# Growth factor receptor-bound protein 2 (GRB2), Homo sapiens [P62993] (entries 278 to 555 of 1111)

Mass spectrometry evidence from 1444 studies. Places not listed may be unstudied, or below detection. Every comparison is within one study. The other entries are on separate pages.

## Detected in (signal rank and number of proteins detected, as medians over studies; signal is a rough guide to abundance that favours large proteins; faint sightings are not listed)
- prostate cancer cells — rank 1300 of 7100 (3 studies, 720 to 3000)
- oral squamous cell carcinoma tissue — rank 660 of 1700 (1 study)
- jejunal enterocytes — rank 1200 of 6200 (1 study)
- cardiac endothelial cells — rank 1500 of 8400 (1 study)
- trophoblast stem cells — rank 1200 of 5200 (2 studies, 1000 to 1300)
- HEK293A cells — rank 1100 of 4400 (1 study)
- Flp-In T-REx 293 cells — rank 1500 of 8300 (1 study)
- HD-MB03 cells — rank 1100 of 4300 (2 studies, 970 to 1100)
- U-87 MG cells — rank 1400 of 7400 (3 studies, 1200 to 1900)
- NCI-H23 cells — rank 1200 of 6100 (2 studies, 520 to 2000)
- tumor — rank 1300 of 6200 (1 study)
- BE(2)-C cells — rank 1200 of 5400 (2 studies, 740 to 1600)
- MRC-5 cells — rank 1100 of 4700 (2 studies, 1000 to 1200)
- peripheral blood AML blasts — rank 1200 of 5500 (1 study)
- RKO cells — rank 1200 of 5600 (8 studies, middle half 1000 to 1700)
- HMEC-1 cells — rank 930 of 3300 (1 study)
- synovial fibroblasts — rank 1000 of 4100 (2 studies, 560 to 1500)
- type 1 skeletal muscle fibers — rank 700 of 1900 (1 study)
- A549 cells (Homo sapiens with Simian adenovirus Y25 with Severe acute respiratory syndrome coronavirus 2) — rank 1300 of 6400 (1 study)
- meningioma — rank 750 of 2100 (1 study)
- NIH:OVCAR-3 cells — rank 1100 of 4900 (1 study)
- rectal cancer — rank 1000 of 4000 (1 study)
- ventricular zone — rank 830 of 2600 (1 study)
- A549 cells — rank 1300 of 6300 (28 studies, middle half 1100 to 1500)
- brain endothelial cells — rank 1500 of 8500 (1 study)
- LGG275 astrocytoma cells — rank 1200 of 5300 (1 study)
- cerebral organoids — rank 1200 of 5400 (9 studies, middle half 950 to 1400)
- fibroblasts (Homo sapiens with Human betaherpesvirus 5) — rank 1400 of 6900 (1 study)
- MKL-1 cells (Homo sapiens with Merkel cell polyomavirus) — rank 1000 of 3900 (1 study)
- lung microvascular endothelial cells — rank 1100 of 4600 (1 study)
- pheochromocytoma cells — rank 990 of 3600 (1 study)
- tonsil — rank 990 of 3600 (2 studies, 740 to 1200)
- iPSC-derived myoblasts — rank 1200 of 5700 (1 study)
- HCC1937 cells — rank 1100 of 4100 (1 study)
- PEER cells — rank 960 of 3400 (1 study)
- colorectal adenoma — rank 1200 of 5200 (2 studies)
- white matter — rank 920 of 3100 (4 studies, 610 to 1400)
- iPSC-derived cardiomyocyte differentiation culture — rank 1100 of 4400 (1 study)
- Huh7 cells — rank 1400 of 7000 (12 studies, middle half 1200 to 2000)
- ascending colon — rank 790 of 2300 (1 study)
- carotid atherosclerotic plaque — rank 920 of 3000 (2 studies, 700 to 1100)
- BT-20 cells — rank 1300 of 6000 (2 studies, 1200 to 1300)
- gingival crevicular fluid — rank 500 of 880 (1 study)
- DKFZ-BT40 cells — rank 1300 of 5600 (1 study)
- MDA-MB-468 cells — rank 1200 of 5600 (5 studies, 980 to 1800)
- temporal lobe — rank 1000 of 3800 (1 study)
- thyroid gland — rank 1100 of 4000 (3 studies, 910 to 1900)
- right atrium — rank 1200 of 5200 (2 studies)
- stem cell-derived cerebral organoids — rank 1200 of 5600 (1 study)
- jejunal mucosa — rank 1300 of 6400 (1 study)
- ReN-derived astrocytes — rank 810 of 2300 (1 study)
- glioblastoma stem cells — rank 980 of 3400 (1 study)
- embryo — rank 580 of 1200 (1 study)
- WM239A cells — rank 1400 of 7200 (1 study)
- ovarian tumor — rank 1400 of 7300 (3 studies, 1100 to 1400)
- SUP-T1 cells — rank 880 of 2700 (2 studies, 700 to 1100)
- Huh1 cells — rank 1300 of 5900 (2 studies, 910 to 1700)
- skeletal muscle — rank 780 of 2100 (16 studies, middle half 730 to 870)
- brainstem — rank 1100 of 4000 (1 study)
- urothelial tumor cells — rank 1000 of 3700 (1 study)
- pericytes (Homo sapiens with Severe acute respiratory syndrome coronavirus 2) — rank 1400 of 6500 (1 study)
- T24 cells — rank 1100 of 4400 (4 studies, 120 to 1700)
- CD34+ bone marrow cells — rank 1100 of 4100 (1 study)
- U2OS cells — rank 1300 of 5400 (17 studies, middle half 950 to 1400)
- giant cell tumor of bone cells — rank 1400 of 7000 (1 study)
- DAOY cells — rank 1300 of 5900 (2 studies)
- pluripotent stem cells — rank 1300 of 5600 (1 study)
- HAP1 cells — rank 1400 of 7000 (12 studies, middle half 1100 to 1800)
- pancreatic β-like cell spheroids — rank 830 of 2400 (1 study)
- iPSC-derived neurons — rank 1400 of 6800 (6 studies, 690 to 1800)
- KM12 cells — rank 1300 of 5500 (2 studies, 870 to 1700)
- JHOC-5 cells — rank 1400 of 6900 (2 studies, 1100 to 1700)
- bone marrow plasma cells — rank 1200 of 4900 (2 studies, 1200 to 1300)
- colon — rank 1100 of 4400 (7 studies, 590 to 1700)
- lung — rank 1000 of 3400 (9 studies, middle half 820 to 1300)
- mammary epithelial and breast cancer cell lines — rank 1100 of 4300 (1 study)
- parietal cortex — rank 1100 of 3700 (1 study)
- pericytes (Homo sapiens with Human immunodeficiency virus 1 with Severe acute respiratory syndrome coronavirus 2) — rank 1400 of 6500 (1 study)
- HUVEC — rank 1400 of 6300 (6 studies, 700 to 2500)
- PSN1 cells — rank 1600 of 8900 (1 study)
- bronchial epithelial cells — rank 1200 of 4600 (2 studies, 1100 to 1200)
- lung tumor — rank 1200 of 4700 (5 studies, 400 to 2400)
- spinal cord — rank 500 of 820 (1 study)
- coronary artery — rank 520 of 880 (1 study)
- 786-O cells — rank 820 of 2200 (1 study)
- saliva — rank 490 of 790 (7 studies, 290 to 800)
- AGS cells — rank 1300 of 5300 (3 studies, 990 to 1300)
- ACHN cells — rank 1000 of 3400 (1 study)
- sonicate fluid — rank 760 of 1900 (2 studies, 570 to 960)
- ocular surface — rank 700 of 1600 (1 study)
- wound fluid — rank 480 of 750 (1 study)
- epidermis — rank 900 of 2600 (1 study)
- NCI-H292 cells — rank 1400 of 6000 (1 study)
- A549-ACE2 cells (Homo sapiens with Severe acute respiratory syndrome-related coronavirus) — rank 1300 of 5700 (1 study)
- intestinal epithelial cell monolayers — rank 1300 of 5500 (1 study)
- T47D cells — rank 1200 of 4300 (8 studies, middle half 780 to 1400)
- A549-ACE2 cells (Homo sapiens with Severe acute respiratory syndrome coronavirus 2) — rank 1300 of 5700 (3 studies, 920 to 2100)
- A375 cells — rank 1400 of 5900 (14 studies, middle half 1200 to 1600)
- ovarian clear cell carcinoma cells — rank 1400 of 6100 (1 study)
- HCT-15 cells — rank 1400 of 5900 (2 studies, 240 to 2500)
- 451Lu cells — rank 1100 of 4000 (1 study)
- BT-549 cells — rank 1400 of 5900 (4 studies, 1100 to 2000)
- bladder cancer cell lines — rank 1200 of 4900 (1 study)
- pancreatic stroma — rank 1300 of 5300 (1 study)
- SK-MEL-239 cells — rank 1200 of 4700 (1 study)
- HFFF2 cells — rank 1500 of 6700 (1 study)
- H1792 cells — rank 970 of 2900 (1 study)
- adrenal gland — rank 1400 of 6300 (3 studies, 1000 to 1800)
- A431 cells — rank 1400 of 6200 (4 studies, 1000 to 1600)
- DKFZ-BT66 cells — rank 1400 of 5700 (1 study)
- intestinal organoid monolayers (Homo sapiens with microbial community) — rank 1400 of 6300 (1 study)
- renal proximal tubular epithelial cells (Homo sapiens with BK polyomavirus) — rank 1600 of 7500 (1 study)
- cerebellar white matter — rank 540 of 890 (1 study)
- glioblastoma tumor — rank 1000 of 3100 (1 study)
- OCI-Ly1 cells — rank 1600 of 7900 (1 study)
- A1847 cells — rank 1200 of 4400 (1 study)
- esophagus — rank 1200 of 4600 (4 studies, 1100 to 1400)
- A549-hACE2 cells (Homo sapiens with Severe acute respiratory syndrome coronavirus 2) — rank 1500 of 6700 (1 study)
- aortic endothelial cells — rank 1400 of 6100 (2 studies, 1300 to 1500)
- A549-hACE2 cells — rank 1500 of 6700 (1 study)
- A549 cells (Homo sapiens with Influenza B virus) — rank 1300 of 5300 (1 study)
- striatum — rank 530 of 840 (1 study)
- Expi293F cells — rank 1100 of 3400 (1 study)
- ECRF24 cells — rank 1100 of 3300 (1 study)
- urothelial tumoroids — rank 1100 of 3800 (1 study)
- cultured cancer cells — rank 1700 of 8300 (1 study)
- NB1 cells — rank 1700 of 8300 (2 studies, 990 to 2400)
- liver endothelial cells — rank 1700 of 8400 (1 study)
- PANC-1 and stellate cell co-culture — rank 860 of 2200 (1 study)
- premotor cortex — rank 1100 of 3700 (1 study)
- SK-MEL-2 cells — rank 1500 of 6600 (1 study)
- breast tumor — rank 1100 of 3700 (8 studies, middle half 850 to 1200)
- T-ALL cells — rank 1300 of 4800 (2 studies, 710 to 1900)
- colon mucosa — rank 1100 of 3700 (4 studies, 920 to 1300)
- A549-ACE2 cells — rank 1400 of 5700 (3 studies, 920 to 2000)
- VCaP cells — rank 1500 of 6300 (2 studies, 1400 to 1500)
- HepAD38 cells — rank 1200 of 4400 (1 study)
- cartilage chondrocytes — rank 1000 of 3100 (1 study)
- MM.1S cells — rank 1400 of 5600 (8 studies, middle half 1100 to 1600)
- colon submucosa/wall — rank 1000 of 3000 (1 study)
- ileum — rank 1100 of 3500 (1 study)
- ES-2 cells — rank 1300 of 4800 (1 study)
- colorectal tumor — rank 1200 of 4000 (5 studies, 970 to 2700)
- C3A cells — rank 1100 of 3400 (1 study)
- Huh7 cells (Homo sapiens with SARS coronavirus) — rank 1500 of 6500 (1 study)
- LS1034 cells — rank 1700 of 7900 (1 study)
- naive pluripotent stem cells — rank 1200 of 4300 (1 study)
- podocytes — rank 930 of 2400 (1 study)
- MIA PaCa-2 cells — rank 1400 of 5200 (11 studies, middle half 1200 to 1700)
- surgical drain fluid — rank 780 of 1700 (1 study)
- teratoma — rank 1100 of 3400 (1 study)
- blood outgrowth endothelial cells — rank 1700 of 8300 (1 study)
- renal proximal tubular epithelial cells — rank 1600 of 7500 (1 study)
- differentiated neurons — rank 1100 of 3200 (1 study)
- dermal lymphatic endothelial cells — rank 1300 of 4600 (1 study)
- glioblastoma — rank 1100 of 3400 (8 studies, middle half 940 to 1500)
- T2 cells — rank 1300 of 4700 (1 study)
- BJ-5ta cells — rank 1500 of 6400 (1 study)
- nasal secretions — rank 710 of 1400 (1 study)
- HEK293T cells (Homo sapiens with Severe acute respiratory syndrome coronavirus 2) — rank 1400 of 5200 (1 study)
- brain organoids (Homo sapiens with Oropouche virus) — rank 1400 of 5200 (1 study)
- Caki-1 cells — rank 1000 of 2800 (2 studies, 860 to 1100)
- embryonic stem cells — rank 1600 of 7200 (5 studies, 900 to 1700)
- HK-2 cells (Homo sapiens with Severe acute respiratory syndrome coronavirus 2) — rank 1300 of 4300 (1 study)
- myoblasts — rank 1100 of 3400 (1 study)
- colorectal cancer organoids — rank 1500 of 6200 (3 studies, 700 to 1700)
- thoracic aorta — rank 1600 of 6800 (1 study)
- left atrium — rank 1400 of 5300 (1 study)
- Huh7 cells (Homo sapiens with MERS coronavirus) — rank 1600 of 6900 (1 study)
- soleus muscle — rank 1300 of 4700 (2 studies, 1100 to 1500)
- 2102Ep cells — rank 1100 of 3200 (1 study)
- Calu-3 cells (Homo sapiens with Severe acute respiratory syndrome coronavirus 2) — rank 1700 of 7400 (4 studies, 1600 to 2000)
- cholangiocytes — rank 1700 of 7500 (1 study)
- JJN-3 cells — rank 1800 of 8400 (1 study)
- pancreatic duct-like organoids — rank 1400 of 5200 (2 studies, 940 to 1800)
- neural stem cells — rank 1800 of 8400 (2 studies, 1300 to 2200)
- endothelial cells — rank 1300 of 4300 (1 study)
- subcutaneous adipose tissue — rank 1100 of 3100 (4 studies, 800 to 1500)
- Caco-2 cells (Homo sapiens with Severe acute respiratory syndrome coronavirus 2) — rank 1400 of 5100 (4 studies, 1000 to 1500)
- hTERT RPE-1 cells — rank 1600 of 7100 (3 studies, 1200 to 2400)
- dermis — rank 820 of 1800 (2 studies, 300 to 1300)
- enteroids — rank 1500 of 6300 (1 study)
- cervical squamous cell carcinoma cells — rank 1600 of 6300 (1 study)
- drain fluid — rank 750 of 1500 (1 study)
- OPM-2 cells — rank 1800 of 8100 (1 study)
- amniotic fluid — rank 820 of 1700 (2 studies, 720 to 920)
- Huh7 xenograft tumor (Homo sapiens with Mus musculus) — rank 1300 of 4400 (1 study)
- left atrial appendage — rank 920 of 2200 (1 study)
- endometrial organoids — rank 640 of 1100 (1 study)
- low-grade serous ovarian carcinoma cell lines — rank 1500 of 5500 (1 study)
- Caco-2 cells — rank 1400 of 4900 (6 studies, 980 to 1700)
- skeletal muscle fibers — rank 940 of 2300 (6 studies, 600 to 1100)
- umbilical vein endothelial cells — rank 1300 of 4100 (6 studies, 960 to 1900)
- MDA-MB-231 cells — rank 1300 of 4200 (39 studies, middle half 1200 to 1500)
- HT-1080 cells — rank 1400 of 5000 (5 studies, 1200 to 1900)
- LS174T cells — rank 1400 of 4700 (2 studies, 990 to 1700)
- H441 cells — rank 1700 of 7600 (3 studies, 1600 to 1800)
- SW48 cells — rank 1200 of 3400 (1 study)
- SNU-C5 cells (Homo sapiens with Escherichia coli) — rank 1900 of 9100 (1 study)
- bile duct — rank 1400 of 4600 (1 study)
- iPSC-derived retinal pigment epithelium — rank 1700 of 7600 (1 study)
- neural stem cell spheroids — rank 1000 of 2600 (1 study)
- maternal-fetal contact region — rank 700 of 1200 (1 study)
- coronary artery endothelial cells — rank 1300 of 3900 (4 studies, 1100 to 1400)
- seminal vesicle — rank 860 of 1800 (1 study)
- iPS cells — rank 1300 of 3800 (4 studies, 1100 to 1600)
- RT-112 cells — rank 1000 of 2600 (2 studies, 360 to 1700)
- stratum corneum — rank 1200 of 3500 (1 study)
- mural thrombus — rank 850 of 1700 (1 study)
- AC16 cells (Homo sapiens with Severe acute respiratory syndrome coronavirus 2) — rank 1400 of 4400 (1 study)
- NT2 cells — rank 1600 of 6100 (2 studies, 940 to 2200)
- kidney organoids — rank 1300 of 3800 (2 studies, 1200 to 1300)
- NT2-D1 cells — rank 1400 of 4800 (1 study)
- LM2 cells — rank 1800 of 7400 (1 study)
- PNT1A cells — rank 1500 of 5300 (1 study)
- neuroepithelial stem cells — rank 1200 of 3200 (1 study)
- N/TERT keratinocytes — rank 1400 of 4700 (1 study)
- endothelial colony forming cells — rank 1900 of 8300 (1 study)
- lymphoblastoid cells — rank 1200 of 3600 (2 studies, 590 to 1900)
- SK-MEL-147 cells — rank 1800 of 8000 (1 study)
- lung alveoli — rank 850 of 1700 (1 study)
- terminal ileum — rank 810 of 1500 (1 study)
- articular chondrocytes — rank 1800 of 7200 (1 study)
- trigeminal ganglion — rank 990 of 2300 (1 study)
- meninges — rank 1100 of 2800 (2 studies, 1000 to 1200)
- skin tumor — rank 1700 of 6500 (1 study)
- KBM-7 cells — rank 1800 of 7500 (1 study)
- iPSC-derived podocytes — rank 1200 of 3400 (1 study)
- K029A cells — rank 1700 of 6600 (1 study)
- iPSC-derived cortical neurons — rank 1500 of 5500 (2 studies, 1200 to 1900)
- distal colon — rank 820 of 1600 (1 study)
- H9 embryonic stem cells — rank 1400 of 4600 (1 study)
- skull — rank 1400 of 4200 (2 studies, 1300 to 1400)
- 1BR3-hTERT cells — rank 1800 of 7400 (1 study)
- CD34+ hematopoietic stem/progenitor cells — rank 1700 of 7000 (1 study)
- SNU-C5 cells — rank 1900 of 8000 (1 study)
- Calu-3 cells — rank 1800 of 7400 (2 studies, 1600 to 2000)
- urothelial cells (Homo sapiens with BK polyomavirus) — rank 1800 of 7500 (1 study)
- LUHMES cells — rank 1400 of 4700 (2 studies, 1000 to 1900)
- myoblasts (Homo sapiens with Zika virus) — rank 1200 of 3300 (1 study)
- HCA2 fibroblasts — rank 930 of 2000 (1 study)
- RPE1 cells — rank 1300 of 3800 (4 studies, 940 to 1800)
- SK-N-SH cells (Homo sapiens with Severe acute respiratory syndrome coronavirus 2) — rank 1400 of 4600 (1 study)
- bone marrow mesenchymal stem cells — rank 1300 of 4000 (3 studies, 870 to 1400)
- iPSC-derived midbrain progenitor cells — rank 1700 of 6700 (1 study)
- pericytes — rank 1700 of 6500 (1 study)
- BT-474 cells — rank 1600 of 5800 (4 studies, 1000 to 2400)
- triple-negative breast cancer cells — rank 1000 of 2300 (1 study)
- LNCaP cells — rank 1500 of 5000 (8 studies, middle half 1300 to 1600)
- HGEK-16 gingival keratinocytes (Homo sapiens with Aggregatibacter aphrophilus with Aggregatibacter actinomycetemcomitans) — rank 1200 of 3300 (1 study)
- exocrine pancreas parenchyma — rank 1600 of 5900 (1 study)
- proximal colon — rank 840 of 1600 (1 study)
- SK-MEL-28 cells — rank 1800 of 7000 (2 studies)
- colon organoids — rank 1200 of 3300 (3 studies, 1200 to 1700)
- HepG2 cells — rank 1600 of 5800 (21 studies, middle half 1200 to 2000)
- HPAF-II cells — rank 1300 of 3800 (2 studies, 1200 to 1400)
- urothelial cells — rank 1900 of 7500 (1 study)
- pancreatic cancer cells — rank 1700 of 6300 (3 studies, 1300 to 1900)
- epidermis of skin equivalent — rank 1300 of 3700 (1 study)
- Caki-2 cells — rank 1200 of 3300 (1 study)
- WM-266-4 cells — rank 1100 of 2500 (1 study)
- ovary — rank 1300 of 3600 (2 studies, 1000 to 1600)
- SCC61 cells — rank 1200 of 3300 (1 study)
- upper respiratory tract swabs (Homo sapiens with Severe acute respiratory syndrome coronavirus 2) — rank 760 of 1200 (1 study)
- femoral artery — rank 1300 of 3600 (1 study)
- Panc 10.05 cells — rank 1600 of 5500 (1 study)
- DLD-1 cells — rank 1400 of 4200 (8 studies, middle half 1200 to 1500)
- infrarenal aorta — rank 1100 of 2300 (1 study)
- TIG-3 cells — rank 1800 of 6700 (1 study)
- prefrontal cortex — rank 880 of 1600 (3 studies, 370 to 1100)
- EGI-1 cells — rank 1700 of 5800 (1 study)
- CHLA-266 cells — rank 1100 of 2700 (1 study)
- HaCaT cells — rank 1700 of 5800 (5 studies, 960 to 2100)
- cerebrospinal fluid — rank 760 of 1200 (4 studies, 500 to 1000)
- interventricular septum — rank 1600 of 5400 (1 study)
- HGEK-16 gingival keratinocytes (Homo sapiens with Aggregatibacter actinomycetemcomitans) — rank 1300 of 3300 (1 study)
- HPAC cells — rank 1400 of 4300 (2 studies, 1300 to 1600)
- luminal progenitor cells — rank 1700 of 5800 (1 study)